**PF3D7_1440000 Uncharacterized protein, Plasmodium falciparum [Q8IL70]**

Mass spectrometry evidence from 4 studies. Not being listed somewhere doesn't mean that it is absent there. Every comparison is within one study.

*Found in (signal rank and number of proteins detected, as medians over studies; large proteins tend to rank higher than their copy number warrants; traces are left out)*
- cultured cells (Plasmodium falciparum with Homo sapiens) — no. 1600 of 2500 (1 study)
- gametocytes — no. 2700 of 4300 (1 study)
- cultured cells — no. 2500 of 3700 (1 study)

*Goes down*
- DPL deletion vs wild type, day 9 — Plasmodium falciparum IGP2 gametocytes in cultured human red blood cells — 1.8x (n=4)
- DPL deletion vs wild type, day 12 — Plasmodium falciparum IGP2 gametocytes in cultured human red blood cells — 2.3x (n=4)

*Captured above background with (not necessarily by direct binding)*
- rapalog-induced miniTurbo recruitment to PfVAP vs no rapalog — streptavidin pull-downs from Plasmodium falciparum 3D7 blood-stage parasites expressing 2xFKBP-PfVAP and FRB-miniTurbo — 3.3x (n=3)